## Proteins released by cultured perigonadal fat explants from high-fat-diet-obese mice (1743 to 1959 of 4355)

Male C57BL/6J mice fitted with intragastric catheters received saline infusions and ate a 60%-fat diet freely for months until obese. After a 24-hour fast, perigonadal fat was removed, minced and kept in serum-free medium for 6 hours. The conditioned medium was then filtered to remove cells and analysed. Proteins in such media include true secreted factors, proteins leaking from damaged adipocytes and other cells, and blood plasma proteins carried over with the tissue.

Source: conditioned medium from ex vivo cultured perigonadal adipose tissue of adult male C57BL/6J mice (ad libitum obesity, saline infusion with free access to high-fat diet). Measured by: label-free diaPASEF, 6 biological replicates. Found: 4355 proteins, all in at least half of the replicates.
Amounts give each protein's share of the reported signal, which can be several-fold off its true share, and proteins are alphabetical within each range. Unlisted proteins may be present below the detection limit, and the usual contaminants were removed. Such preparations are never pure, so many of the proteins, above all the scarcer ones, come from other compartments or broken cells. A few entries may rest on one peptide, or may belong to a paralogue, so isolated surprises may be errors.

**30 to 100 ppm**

| gene name | description | usual location |
| --- | --- | --- |
| Abce1 | ATP-binding cassette sub-family E member 1 | cytoplasm and mitochondrion |
| Abhd12 | Lysophosphatidylserine lipase ABHD12 | endoplasmic reticulum and mitochondrion |
| Acad9 | Complex I assembly factor ACAD9, mitochondrial | mitochondrion |
| Actl6a | Actin-like protein 6A | nucleus |
| Adprs | ADP-ribosylhydrolase ARH3 | nucleus and cytoplasm |
| Afdn | Afadin | cell junction and adherens junction |
| Aga | N(4)-(beta-N-acetylglucosaminyl)-L-asparaginase | lysosome |
| Agrn | Agrin | synapse and cell membrane |
| Aldh5a1 | Succinate-semialdehyde dehydrogenase, mitochondrial | mitochondrion |
| Aldob | Fructose-bisphosphate aldolase B | cytoplasm and cytosol |
| Angptl4 | Angiopoietin-related protein 4 | secreted and extracellular space |
| Ankfy1 | Rabankyrin-5 | cytoplasm and endosome membrane |
| Arfgap2 | ADP-ribosylation factor GTPase-activating protein 2 | cytoplasm and Golgi |
| Arhgef7 | Rho guanine nucleotide exchange factor 7 | cell junction and focal adhesion |
| Arl6ip1 | ADP-ribosylation factor-like protein 6-interacting protein 1 | endomembrane system and endoplasmic reticulum |
| As3mt | Arsenite methyltransferase | cytoplasm and cytosol |
| Aspm | Abnormal spindle-like microcephaly-associated protein homolog | cytoplasm and cytoskeleton |
| Atp6v1d | V-type proton ATPase subunit D | membrane and cytoplasmic vesicle |
| B4galt1 | Beta-1,4-galactosyltransferase 1 | Golgi and cell membrane |
| Bsdc1 | BSD domain-containing protein 1 |  |
| Btd | Biotinidase | secreted and extracellular space |
| Cachd1 | VWFA and cache domain-containing protein 1 | membrane |
| Camk1 | Calcium/calmodulin-dependent protein kinase type 1 | cytoplasm and nucleus |
| Camk2d | Calcium/calmodulin-dependent protein kinase type II subunit delta | cell membrane and sarcolemma |
| Camp | Cathelicidin antimicrobial peptide | secreted and vesicle |
| Caprin1 | Caprin-1 | cytoplasm and cytoplasmic ribonucleoprotein granule |
| Cars1 | Cysteine--tRNA ligase, cytoplasmic | cytoplasm |
| Casp3 | Caspase-3 | cytoplasm |
| Ccdc80 | Coiled-coil domain-containing protein 80 | secreted and extracellular space |
| Ccl8 | C-C motif chemokine 8 | secreted |
| Cd109 | CD109 antigen | cell membrane |
| Cd163 | Scavenger receptor cysteine-rich type 1 protein M130 | secreted and cell membrane |
| Cert1 | Ceramide transfer protein | cytoplasm and Golgi |
| Chchd2 | Coiled-coil-helix-coiled-coil-helix domain-containing protein 2 | nucleus and mitochondrion |
| Chd4 | Chromodomain-helicase-DNA-binding protein 4 | nucleus and cytoplasm |
| Chil3 | Chitinase-like protein 3 | secreted and rough endoplasmic reticulum lumen |
| Clint1 | Clathrin interactor 1 | cytoplasm and perinuclear region |
| Clns1a | Methylosome subunit pICln | cytoplasm and cytosol |
| Col4a1 | Collagen alpha-1(IV) chain | secreted and extracellular space |
| Col6a1 | Collagen alpha-1(VI) chain | secreted and extracellular space |
| Commd3 | COMM domain-containing protein 3 | cytoplasm and nucleus |
| Commd6 | COMM domain-containing protein 6 | nucleus and cytoplasm |
| Coro7 | Coronin-7 | Golgi and cytoplasmic vesicle |
| Crot | Peroxisomal carnitine O-octanoyltransferase | peroxisome |
| Csde1 | Cold shock domain-containing protein E1 | cytoplasm and stress granule |
| Csk | Tyrosine-protein kinase CSK | cytoplasm and cell membrane |
| Ctsh | Pro-cathepsin H | lysosome |
| Cyb5r3 | NADH-cytochrome b5 reductase 3 | endoplasmic reticulum and mitochondrion |
| D3Ertd751e | UPF0462 protein C4orf33 homolog |  |
| Dag1 | Dystroglycan 1 | secreted and extracellular space |
| Dcxr | L-xylulose reductase | membrane and apical cell membrane |
| Ddi2 | Protein DDI1 homolog 2 | cytoplasm and cytosol |
| Ddx5 | Probable ATP-dependent RNA helicase DDX5 | nucleus and nucleolus |
| Dglucy | D-glutamate cyclase, mitochondrial | mitochondrion |
| Diablo | Diablo IAP-binding mitochondrial protein | mitochondrion and cytoplasm |
| Diaph1 | Protein diaphanous homolog 1 | cell membrane and cell projection |
| Dnaja1 | DnaJ homolog subfamily A member 1 | membrane and cytoplasm |
| Dnajb2 | DnaJ homolog subfamily B member 2 | cytoplasm and nucleus |
| Dnajb4 | DnaJ homolog subfamily B member 4 | cytoplasm and cell membrane |
| Dpep1 | Dipeptidase 1 | apical cell membrane and cell projection |
| Dync1li2 | Cytoplasmic dynein 1 light intermediate chain 2 | cytoplasm and cytoskeleton |
| Dynll1 | Dynein light chain 1, cytoplasmic | cytoplasm and cytoskeleton |
| Ear1 | Eosinophil cationic protein 1 | cytoplasmic granule |
| Eea1 | Early endosome antigen 1 | cytoplasm and early endosome membrane |
| Eif1ax | Eukaryotic translation initiation factor 1A, X-chromosomal | cytoplasm |
| Eif3i | Eukaryotic translation initiation factor 3 subunit I | cytoplasm |
| Eif4g2 | Eukaryotic translation initiation factor 4 gamma 2 |  |
| Esyt2 | Extended synaptotagmin-2 | cell membrane and endoplasmic reticulum |
| Ezr | Ezrin | apical cell membrane and cell projection |
| Fam136a | Protein FAM136A |  |
| Fam13a | Protein FAM13A |  |
| Fbxo22 | F-box only protein 22 | cytoplasm and myofibril |
| Fggy | FGGY carbohydrate kinase domain-containing protein |  |
| Fmr1 | Fragile X messenger ribonucleoprotein 1 | cytoplasm and cytoplasmic ribonucleoprotein granule |
| Gale | UDP-glucose 4-epimerase |  |
| Ggact | Gamma-glutamylaminecyclotransferase |  |
| Ggct | Gamma-glutamylcyclotransferase |  |
| Gid8 | Glucose-induced degradation protein 8 homolog | cytoplasm and nucleus |
| Gimap4 | GTPase IMAP family member 4 | cytoplasm and cytosol |
| Gng10 | Guanine nucleotide-binding protein G(I)/G(S)/G(O) subunit gamma-10 | cell membrane |
| Gng2 | Guanine nucleotide-binding protein G(I)/G(S)/G(O) subunit gamma-2 | cell membrane |
| Gnpda2 | Glucosamine-6-phosphate deaminase 2 | cytoplasm |
| Gstm6 | Glutathione S-transferase Mu 6 | cytoplasm |
| Guk1 | Guanylate kinase | photoreceptor inner segment and cytoplasm |
| Hmbs | Porphobilinogen deaminase | cytoplasm and cytosol |
| Hsd17b8 | (3R)-3-hydroxyacyl-CoA dehydrogenase | mitochondrion |
| Iars2 | Isoleucine--tRNA ligase, mitochondrial | mitochondrion |
| Icam2 | Intercellular adhesion molecule 2 | membrane and cell projection |
| Idi1 | Isopentenyl-diphosphate Delta-isomerase 1 | peroxisome |
| Ifi204 | Interferon-activable protein 204 | nucleus and nucleolus |
| Ifi30 | Gamma-interferon-inducible lysosomal thiol reductase | secreted and lysosome |
| Impdh2 | Inosine-5'-monophosphate dehydrogenase 2 | cytoplasm and nucleus |
| Irf3 | Interferon regulatory factor 3 | cytoplasm and nucleus |
| Isyna1 | Inositol-3-phosphate synthase 1 | cytoplasm |
| Kif5b | Kinesin-1 heavy chain | cytoplasm and cytoskeleton |
| Klhdc7a | Kelch domain-containing protein 7A | membrane |
| Kpna4 | Importin subunit alpha-3 | cytoplasm and nucleus |
| Kyat1 | Kynurenine--oxoglutarate transaminase 1 | cytoplasm and cytosol |
| Lamtor2 | Ragulator complex protein LAMTOR2 | late endosome membrane and lysosome |
| Lancl2 | LanC-like protein 2 | nucleus and cytoplasm |
| Lman2 | Vesicular integral-membrane protein VIP36 | Golgi |
| Lsm5 | U6 snRNA-associated Sm-like protein LSm5 | nucleus |
| Lyplal1 | Lysophospholipase-like protein 1 | cytoplasm and cytosol |
| Man1a1 | Mannosyl-oligosaccharide 1,2-alpha-mannosidase IA | Golgi |
| Mbnl1 | Muscleblind-like protein 1 | nucleus and cytoplasm |
| Mcpt4 | Mast cell protease 4 |  |
| Memo1 | Protein MEMO1 |  |
| Mesd | LRP chaperone MESD | endoplasmic reticulum |
| Mmp2 | 72 kDa type IV collagenase | secreted and extracellular space |
| Mov10 | Putative helicase MOV-10 | cytoplasm and p-body |
| Mrc2 | C-type mannose receptor 2 | membrane |
| Mup1 | Major urinary protein 1 | secreted |
| Mup20 | Major urinary protein 20 | secreted |
| Mvp | Major vault protein | cytoplasm and nucleus |
| Myl9 | Myosin regulatory light polypeptide 9 | cytoplasm and cytoskeleton |
| Naprt | Nicotinate phosphoribosyltransferase | cytoplasm and cytosol |
| Naxd | ATP-dependent (S)-NAD(P)H-hydrate dehydratase | mitochondrion |
| Ndufa8 | NADH dehydrogenase [ubiquinone] 1 alpha subcomplex subunit 8 | mitochondrion |
| Ndufs4 | NADH dehydrogenase [ubiquinone] iron-sulfur protein 4, mitochondrial | mitochondrion |
| Ndufs6 | NADH dehydrogenase [ubiquinone] iron-sulfur protein 6, mitochondrial | mitochondrion |
| Nectin2 | Nectin-2 | cell membrane |
| Nhlrc2 | NHL repeat-containing protein 2 | cytoplasm and cytosol |
| Niban1 | Protein Niban 1 | cytoplasm and membrane |
| Nipsnap3b | Protein NipSnap homolog 3B | cytoplasm and cytosol |
| Nolc1 | Nucleolar and coiled-body phosphoprotein 1 | nucleus and nucleolus |
| Nudcd2 | NudC domain-containing protein 2 | chromosome and centromere |
| Nudt21 | Cleavage and polyadenylation specificity factor subunit 5 | nucleus and cytoplasm |
| Nudt3 | Diphosphoinositol polyphosphate phosphohydrolase 1 | cytoplasm and nucleus |
| Nudt4 | Diphosphoinositol polyphosphate phosphohydrolase 2 | cytoplasm |
| Oaf | Out at first protein homolog |  |
| Osbpl1a | Oxysterol-binding protein-related protein 1 | late endosome |
| P01662 | Ig kappa chain V-III region ABPC 22/PC 9245 |  |
| P03976 | Ig kappa chain V-II region 17S29.1 |  |
| Pacsin2 | Protein kinase C and casein kinase substrate in neurons protein 2 | cytoplasm and cytoskeleton |
| Pbdc1 | Protein PBDC1 |  |
| Pcnp | PEST proteolytic signal-containing nuclear protein | nucleus |
| Pfkl | ATP-dependent 6-phosphofructokinase, liver type | cytoplasm |
| Pfkp | ATP-dependent 6-phosphofructokinase, platelet type | cytoplasm |
| Pfn2 | Profilin-2 | cytoplasm and cytoskeleton |
| Phykpl | 5-phosphohydroxy-L-lysine phospho-lyase | mitochondrion |
| Pin4 | Peptidyl-prolyl cis-trans isomerase NIMA-interacting 4 | nucleus and nucleolus |
| Pnkp | Bifunctional polynucleotide phosphatase/kinase | nucleus |
| Ppcdc | Phosphopantothenoylcysteine decarboxylase |  |
| Ppme1 | Protein phosphatase methylesterase 1 |  |
| Ppp1r14b | Protein phosphatase 1 regulatory subunit 14B | cytoplasm |
| Ppp3cb | Serine/threonine-protein phosphatase 2B catalytic subunit beta isoform | cytoplasm |
| Ppp5c | Serine/threonine-protein phosphatase 5 | nucleus and cytoplasm |
| Prdx4 | Peroxiredoxin-4 | cytoplasm and endoplasmic reticulum |
| Prkar2a | cAMP-dependent protein kinase type II-alpha regulatory subunit | cytoplasm and cell membrane |
| Psmg2 | Proteasome assembly chaperone 2 | nucleus |
| Ptgr1 | Prostaglandin reductase 1 | cytoplasm |
| Ptgr3 | Prostaglandin reductase-3 | peroxisome |
| Ptk7 | Inactive tyrosine-protein kinase 7 | membrane and cell junction |
| Ptprd | Receptor-type tyrosine-protein phosphatase delta | membrane |
| Pym1 | Partner of Y14 and mago | cytoplasm and nucleus |
| Q8WUR0 | Protein C19orf12 homolog | mitochondrion and endoplasmic reticulum |
| Q9CRC3 | UPF0235 protein C15orf40 homolog |  |
| Rabep2 | Rab GTPase-binding effector protein 2 | cytoplasm and early endosome |
| Rabif | Guanine nucleotide exchange factor MSS4 |  |
| Rala | Ras-related protein Ral-A | cell membrane and cleavage furrow |
| Ranbp3 | Ran-binding protein 3 | cytoplasm and nucleus |
| Rasef | Ras and EF-hand domain-containing protein homolog | cytoplasm and perinuclear region |
| Rcc2 | Protein RCC2 | nucleus and nucleolus |
| Rela | Transcription factor p65 | nucleus and cytoplasm |
| Rigi | Antiviral innate immune response receptor RIG-I | cytoplasm and cell projection |
| Rimoc1 | RAB7A-interacting MON1-CCZ1 complex subunit 1 | cytoplasm and cytosol |
| Rnf114 | E3 ubiquitin-protein ligase RNF114 | cytoplasm and nucleus |
| Rnf7 | RING-box protein 2 | cytoplasm and nucleus |
| Rpl29 | Large ribosomal subunit protein eL29 | cytoplasm |
| Rpl32 | Large ribosomal subunit protein eL32 | cytoplasm |
| Rpl8 | Large ribosomal subunit protein uL2 | cytoplasm |
| Rraga | Ras-related GTP-binding protein A | cytoplasm and nucleus |
| S100a4 | Protein S100-A4 | secreted and nucleus |
| Saa2 | Serum amyloid A-2 protein | secreted |
| Saa4 | Serum amyloid A-4 protein | secreted |
| Sae1 | SUMO-activating enzyme subunit 1 | nucleus |
| Safb2 | Scaffold attachment factor B2 | cytoplasm and nucleus |
| Sardh | Sarcosine dehydrogenase, mitochondrial | mitochondrion |
| Sarnp | SAP domain-containing ribonucleoprotein | nucleus |
| Sec22b | Vesicle-trafficking protein SEC22b | endoplasmic reticulum and Golgi |
| Septin6 | Septin-6 | cytoplasm and cytoskeleton |
| Septin8 | Septin-8 | cytoplasm and cytoskeleton |
| Setd7 | Histone-lysine N-methyltransferase SETD7 | nucleus and chromosome |
| Sf3b3 | Splicing factor 3B subunit 3 | nucleus |
| Sh3bgrl2 | SH3 domain-binding glutamic acid-rich-like protein 2 | nucleus |
| Slc25a22 | Mitochondrial glutamate carrier 1 | mitochondrion |
| Smap2 | Stromal membrane-associated protein 2 | cytoplasm |
| Snx18 | Sorting nexin-18 | endomembrane system and endosome membrane |
| Srp14 | Signal recognition particle 14 kDa protein | cytoplasm |
| Srsf6 | Serine/arginine-rich splicing factor 6 | nucleus |
| Ssb | Lupus La protein homolog | nucleus |
| Stx17 | Syntaxin-17 | endoplasmic reticulum and smooth endoplasmic reticulum membrane |
| Stxbp3 | Syntaxin-binding protein 3 | cytoplasm and cytosol |
| Svep1 | Sushi, von Willebrand factor type A, EGF and pentraxin domain-containing protein 1 | secreted and nucleus |
| Swap70 | Switch-associated protein 70 | cytoplasm and cell membrane |
| Tbcd | Tubulin-specific chaperone D | cell junction and tight junction |
| Tbl2 | Transducin beta-like protein 2 |  |
| Tgfbr3 | Transforming growth factor beta receptor type 3 | cell membrane and secreted |
| Thtpa | Thiamine-triphosphatase | cytoplasm |
| Tiprl | TIP41-like protein | cytoplasm |
| Tjp1 | Tight junction protein 1 | cell membrane and cell junction |
| Tollip | Toll-interacting protein | cytoplasm and endosome |
| Tpmt | Thiopurine S-methyltransferase | cytoplasm |
| Trappc4 | Trafficking protein particle complex subunit 4 | postsynaptic cell membrane and Golgi |
| Trnt1 | CCA tRNA nucleotidyltransferase 1, mitochondrial | mitochondrion and cytoplasm |
| Uba3 | NEDD8-activating enzyme E1 catalytic subunit |  |
| Ube3a | Ubiquitin-protein ligase E3A | cytoplasm and nucleus |
| Ubl5 | Ubiquitin-like protein 5 | cytoplasm and nucleus |
| Uggt1 | UDP-glucose:glycoprotein glucosyltransferase 1 | endoplasmic reticulum |
| Uros | Uroporphyrinogen-III synthase | cytoplasm and cytosol |
| Utp14b | U3 small nucleolar RNA-associated protein 14 homolog B | nucleus and nucleolus |
| Vcam1 | Vascular cell adhesion protein 1 | cell membrane and secreted |
| Vwf | von Willebrand factor | secreted and extracellular space |
| Wdr13 | WD repeat-containing protein 13 | nucleus |
| Zbp1 | Z-DNA-binding protein 1 | cytoplasm and nucleus |
| Zfand6 | AN1-type zinc finger protein 6 | cytoplasm |
| Znrf2 | E3 ubiquitin-protein ligase ZNRF2 | endosome membrane and lysosome |